Title: Toxoplasma gondii TGGT1_288720, Ribosomal protein RPL10

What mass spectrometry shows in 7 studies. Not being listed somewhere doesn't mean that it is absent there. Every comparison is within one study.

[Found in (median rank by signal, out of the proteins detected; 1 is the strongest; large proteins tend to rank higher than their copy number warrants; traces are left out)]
* tachyzoites	#190 of 4400 (3 studies, 160 to 1400)
* cultured cells	#160 of 2600 (1 study)

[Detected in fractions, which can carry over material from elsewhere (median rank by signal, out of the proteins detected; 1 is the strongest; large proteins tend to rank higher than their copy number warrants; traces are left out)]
* tachyzoites, cytoskeleton	#83 of 980 (1 study)
* tachyzoites, exosomes	#86 of 320 (1 study)

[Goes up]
* Toxoplasma gondii infection vs uninfected, in cultured human cells: 9.3× (n=6)

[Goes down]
* iron depletion (deferoxamine) vs control, in Toxoplasma gondii GT1 tachyzoites purified from infected human foreskin fibroblast cultures: 1.7× (n=3)